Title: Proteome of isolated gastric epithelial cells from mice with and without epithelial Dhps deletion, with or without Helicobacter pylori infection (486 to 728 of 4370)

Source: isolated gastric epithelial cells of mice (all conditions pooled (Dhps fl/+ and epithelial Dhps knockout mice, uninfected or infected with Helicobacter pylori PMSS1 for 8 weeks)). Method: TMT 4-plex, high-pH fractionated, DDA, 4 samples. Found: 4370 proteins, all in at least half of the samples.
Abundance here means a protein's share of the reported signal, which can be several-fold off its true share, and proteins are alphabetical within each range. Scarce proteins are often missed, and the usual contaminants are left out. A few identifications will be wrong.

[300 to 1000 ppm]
  Aars1 – Alanine--tRNA ligase, cytoplasmic
  Abce1 – ATP-binding cassette sub-family E member 1
  Akr1b1 – Aldo-keto reductase family 1 member B1
  Aldh3a1 – Aldehyde dehydrogenase, dimeric NADP-preferring
  Ank3 – Ankyrin-3
  Anxa1 – Annexin A1
  Anxa11 – Annexin A11
  Ap3b1 – AP-3 complex subunit beta-1
  Cab39 – Calcium-binding protein 39
  Cat – Catalase
  Cct6a – T-complex protein 1 subunit zeta
  Cisd1 – CDGSH iron-sulfur domain-containing protein 1
  Clybl – Citramalyl-CoA lyase, mitochondrial
  Coro1c – Coronin-1C
  Cotl1 – Coactosin-like protein
  Ddx39b – Spliceosome RNA helicase Ddx39b
  Decr1 – 2,4-dienoyl-CoA reductase [(3E)-enoyl-CoA-producing], mitochondrial
  Eif3b – Eukaryotic translation initiation factor 3 subunit B
  Erp44 – Endoplasmic reticulum resident protein 44
  Fermt2 – Fermitin family homolog 2
  Gdi2 – Rab GDP dissociation inhibitor beta
  Gstm2 – Glutathione S-transferase Mu 2
  Hibadh – 3-hydroxyisobutyrate dehydrogenase, mitochondrial
  Hsd17b10 – 3-hydroxyacyl-CoA dehydrogenase type-2
  Lasp1 – LIM and SH3 domain protein 1
  Lbr – Delta(14)-sterol reductase LBR
  Lmnb2 – Lamin-B2
  Lrba – Lipopolysaccharide-responsive and beige-like anchor protein
  Macf1 – Microtubule-actin cross-linking factor 1, isoforms 1/2/3/4
  Matr3 – Matrin-3
  Mcu – Calcium uniporter protein, mitochondrial
  Mecr – Enoyl-[acyl-carrier-protein] reductase, mitochondrial
  Myl6 – Myosin light polypeptide 6
  Myo18a – Unconventional myosin-XVIIIa
  Nckap1 – Nck-associated protein 1
  Ndufb11 – NADH dehydrogenase [ubiquinone] 1 beta subcomplex subunit 11, mitochondrial
  Ndufb3 – NADH dehydrogenase [ubiquinone] 1 beta subcomplex subunit 3
  Nomo1 – BOS complex subunit NOMO1
  Pitpna – Phosphatidylinositol transfer protein alpha isoform
  Prkcd – Protein kinase C delta type
  Psmc3 – 26S proteasome regulatory subunit 6A
  Rab27b – Ras-related protein Rab-27B
  Rap1b – Ras-related protein Rap-1b
  Rdh7 – Retinol dehydrogenase 7
  Rpl10 – Large ribosomal subunit protein uL16
  Rpl13a – Large ribosomal subunit protein uL13
  Rpl15 – Large ribosomal subunit protein eL15
  Rpl18a – Large ribosomal subunit protein eL20
  Rpl27a – Large ribosomal subunit protein uL15
  Sf3b1 – Splicing factor 3B subunit 1
  Slc12a2 – Solute carrier family 12 member 2
  Slk – STE20-like serine/threonine-protein kinase
  Snrnp200 – U5 small nuclear ribonucleoprotein 200 kDa helicase
  Suox – Sulfite oxidase, mitochondrial
  Tjp2 – Tight junction protein 2
  Tm9sf2 – Transmembrane 9 superfamily member 2
  Tuba4a – Tubulin alpha-4A chain
  Usp5 – Ubiquitin carboxyl-terminal hydrolase 5

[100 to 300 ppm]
  Abcb7 – Iron-sulfur clusters transporter ABCB7, mitochondrial
  Abcc3 – ATP-binding cassette sub-family C member 3
  Acot13 – Acyl-coenzyme A thioesterase 13
  Acsf2 – Medium-chain acyl-CoA ligase ACSF2, mitochondrial
  Acsl5 – Long-chain-fatty-acid--CoA ligase 5
  Acss1 – Acetyl-coenzyme A synthetase 2-like, mitochondrial
  Actn1 – Alpha-actinin-1
  Ahcyl2 – Putative adenosylhomocysteinase 3
  Aldh1l1 – Cytosolic 10-formyltetrahydrofolate dehydrogenase
  Aldh4a1 – Delta-1-pyrroline-5-carboxylate dehydrogenase, mitochondrial
  Ankfy1 – Rabankyrin-5
  Anxa6 – Annexin A6
  Ap1g1 – AP-1 complex subunit gamma-1
  Ap2a1 – AP-2 complex subunit alpha-1
  Apmap – Adipocyte plasma membrane-associated protein
  Apoo – MICOS complex subunit Mic26
  Arf4 – ADP-ribosylation factor 4
  Arhgap1 – Rho GTPase-activating protein 1
  Arhgef16 – Rho guanine nucleotide exchange factor 16
  Arpc4 – Actin-related protein 2/3 complex subunit 4
  Asph – Aspartyl/asparaginyl beta-hydroxylase
  Atp13a1 – Endoplasmic reticulum transmembrane helix translocase
  Atp2b1 – Plasma membrane calcium-transporting ATPase 1
  Atp5if1 – ATPase inhibitor, mitochondrial
  Atp5mk – ATP synthase F(0) complex subunit k, mitochondrial
  Baiap2l1 – BAR/IMD domain-containing adapter protein 2-like 1
  Bckdhb – 2-oxoisovalerate dehydrogenase subunit beta, mitochondrial
  Bsg – Basigin
  Bzw1 – eIF5-mimic protein 2
  Calm2 – Calmodulin-2
  Camk2d – Calcium/calmodulin-dependent protein kinase type II subunit delta
  Cbr3 – Carbonyl reductase [NADPH] 3
  Ccdc47 – PAT complex subunit CCDC47
  Cdh1 – Cadherin-1
  Chd4 – Chromodomain-helicase-DNA-binding protein 4
  Clca1 – Calcium-activated chloride channel regulator 1
  Clic1 – Chloride intracellular channel protein 1
  Clps – Colipase
  Cmpk1 – UMP-CMP kinase
  Coro1b – Coronin-1B
  Cox7c – Cytochrome c oxidase subunit 7C, mitochondrial
  Cpd – Carboxypeptidase D
  Cps1 – Carbamoyl-phosphate synthase [ammonia], mitochondrial
  Cse1l – Exportin-2
  Ctsb – Cathepsin B
  Cwh43 – PGAP2-interacting protein
  Cyfip1 – Cytoplasmic FMR1-interacting protein 1
  Cyp3a13 – Cytochrome P450 3A13
  Ddx1 – ATP-dependent RNA helicase DDX1
  Ddx21 – Nucleolar RNA helicase 2
  Dnaja1 – DnaJ homolog subfamily A member 1
  Dnajc11 – DnaJ homolog subfamily C member 11
  Dnajc3 – DnaJ homolog subfamily C member 3
  Dsg2 – Desmoglein-2
  Ecpas – Proteasome adapter and scaffold protein ECM29
  Eftud2 – 116 kDa U5 small nuclear ribonucleoprotein component
  Ehhadh – Peroxisomal bifunctional enzyme
  Eif3e – Eukaryotic translation initiation factor 3 subunit E
  Eif3l – Eukaryotic translation initiation factor 3 subunit L
  Ephx1 – Epoxide hydrolase 1
  Erlin1 – Erlin-1
  Fkbp4 – Peptidyl-prolyl cis-trans isomerase FKBP4
  G6pdx – Glucose-6-phosphate 1-dehydrogenase X
  Galnt4 – Polypeptide N-acetylgalactosaminyltransferase 4
  Ganab – Neutral alpha-glucosidase AB
  Gars1 – Glycine--tRNA ligase
  Gfm1 – Elongation factor G, mitochondrial
  Gipc2 – PDZ domain-containing protein GIPC2
  Glg1 – Golgi apparatus protein 1
  Gna13 – Guanine nucleotide-binding protein subunit alpha-13
  Gnai2 – Guanine nucleotide-binding protein G(i) subunit alpha-2
  Gnb2 – Guanine nucleotide-binding protein G(I)/G(S)/G(T) subunit beta-2
  Gspt1 – Eukaryotic peptide chain release factor GTP-binding subunit ERF3A
  Gstt1 – Glutathione S-transferase theta-1
  Hnrnpab – Heterogeneous nuclear ribonucleoprotein A/B
  Hnrnpul2 – Heterogeneous nuclear ribonucleoprotein U-like protein 2
  Htatip2 – Protein HTATIP2
  Iars1 – Isoleucine--tRNA ligase, cytoplasmic
  Ipo5 – Importin-5
  Itga6 – Integrin alpha-6
  Itgb4 – Integrin beta-4
  Kyat3 – Kynurenine--oxoglutarate transaminase 3
  Lap3 – Cytosol aminopeptidase
  Lars1 – Leucine--tRNA ligase, cytoplasmic
  Lman2 – Vesicular integral-membrane protein VIP36
  Man2a1 – Alpha-mannosidase 2
  Mapk1 – Mitogen-activated protein kinase 1
  Mars1 – Methionine--tRNA ligase, cytoplasmic
  Mogat1 – 2-acylglycerol O-acyltransferase 1
  Mtnd5 – NADH-ubiquinone oxidoreductase chain 5
  Mtx2 – Metaxin-2
  Muc6 – Mucin-6
  Myo1c – Unconventional myosin-Ic
  Myof – Myoferlin
  Naa15 – N-alpha-acetyltransferase 15, NatA auxiliary subunit
  Ndufb6 – NADH dehydrogenase [ubiquinone] 1 beta subcomplex subunit 6
  Nipsnap2 – Protein NipSnap homolog 2
  Nolc1 – Nucleolar and coiled-body phosphoprotein 1
  Nop56 – Nucleolar protein 56
  Nop58 – Nucleolar protein 58
  Nsf – Vesicle-fusing ATPase
  Oat – Ornithine aminotransferase, mitochondrial
  Pcyox1 – Prenylcysteine oxidase 1
  Pfkl – ATP-dependent 6-phosphofructokinase, liver type
  Pgm2 – Phosphopentomutase
  Pgrmc1 – Membrane-associated progesterone receptor component 1
  Pof1b – Protein POF1B
  Pon2 – Serum paraoxonase/arylesterase 2
  Prpf19 – Pre-mRNA-processing factor 19
  Psmc1 – 26S proteasome regulatory subunit 4
  Psmc2 – 26S proteasome regulatory subunit 7
  Psmd1 – 26S proteasome non-ATPase regulatory subunit 1
  Psmd13 – 26S proteasome non-ATPase regulatory subunit 13
  Psmd2 – 26S proteasome non-ATPase regulatory subunit 2
  Psmd3 – 26S proteasome non-ATPase regulatory subunit 3
  Ptges2 – Prostaglandin E synthase 2
  Rab18 – Ras-related protein Rab-18
  Rab1b – Ras-related protein Rab-1B
  Rab5a – Ras-related protein Rab-5A
  Rab8a – Ras-related protein Rab-8A
  Rack1 – Small ribosomal subunit protein RACK1
  Ran – GTP-binding nuclear protein Ran
  Rars1 – Arginine--tRNA ligase, cytoplasmic
  Rbmxl1 – RNA binding motif protein, X-linked-like-1
  Rhog – Rho-related GTP-binding protein RhoG
  Rpl11 – Large ribosomal subunit protein uL5
  Rpl17 – Large ribosomal subunit protein uL22
  Rpl19 – Large ribosomal subunit protein eL19
  Rpl21 – Large ribosomal subunit protein eL21
  Rpl26 – Large ribosomal subunit protein uL24
  Rpl28 – Large ribosomal subunit protein eL28
  Rpl30 – Large ribosomal subunit protein eL30
  Rpl32 – Large ribosomal subunit protein eL32
  Rpl35a – Large ribosomal subunit protein eL33
  Rpl9 – Large ribosomal subunit protein uL6
  Rps12 – Small ribosomal subunit protein eS12
  Rps17 – Small ribosomal subunit protein eS17
  Rps18 – Small ribosomal subunit protein uS13
  Rps24 – Small ribosomal subunit protein eS24
  Rps5 – Small ribosomal subunit protein uS7
  Sec22b – Vesicle-trafficking protein SEC22b
  Septin7 – Septin-7
  Sfxn1 – Sideroflexin-1
  Sgpl1 – Sphingosine-1-phosphate lyase 1
  Slc25a24 – Mitochondrial adenyl nucleotide antiporter SLC25A24
  Slc3a2 – Amino acid transporter heavy chain SLC3A2
  Smarca5 – SWI/SNF-related matrix-associated actin-dependent regulator of chromatin subfamily A member 5
  Smc1a – Structural maintenance of chromosomes protein 1A
  Snu13 – NHP2-like protein 1
  Snx2 – Sorting nexin-2
  Snx6 – Sorting nexin-6
  Sod1 – Superoxide dismutase [Cu-Zn]
  Sptlc2 – Serine palmitoyltransferase 2
  Srpra – Signal recognition particle receptor subunit alpha
  Ssr1 – Translocon-associated protein subunit alpha
  Ssr3 – Translocon-associated protein subunit gamma
  Stat1 – Signal transducer and activator of transcription 1
  Sult1b1 – Sulfotransferase 1B1
  Sult1d1 – Sulfotransferase 1 family member D1
  Taldo1 – Transaldolase
  Tcp1 – T-complex protein 1 subunit alpha
  Tecr – Very-long-chain enoyl-CoA reductase
  Tf – Serotransferrin
  Tfam – Transcription factor A, mitochondrial
  Tff2 – Trefoil factor 2
  Timm44 – Mitochondrial import inner membrane translocase subunit TIM44
  Timm50 – Mitochondrial import inner membrane translocase subunit TIM50
  Tmem214 – Transmembrane protein 214
  Tmod3 – Tropomodulin-3
  Tmx2 – Thioredoxin-related transmembrane protein 2
  Tomm40 – Mitochondrial import receptor subunit TOM40 homolog
  Top1 – DNA topoisomerase 1
  Tpr – Nucleoprotein TPR
  Tram1 – Translocating chain-associated membrane protein 1
  Trim28 – Transcription intermediary factor 1-beta
  Tsfm – Elongation factor Ts, mitochondrial
  Ube2n – Ubiquitin-conjugating enzyme E2 N
  Ugt1a7 – UDP-glucuronosyltransferase 1A7
  Upf1 – Regulator of nonsense transcripts 1
  Uqcr10 – Cytochrome b-c1 complex subunit 9
  Usp9x – Ubiquitin carboxyl-terminal hydrolase 9X
  Vapb – Vesicle-associated membrane protein-associated protein B
  Vsig1 – V-set and immunoglobulin domain-containing protein 1
  Xpo1 – Exportin-1
  Ykt6 – Synaptobrevin homolog YKT6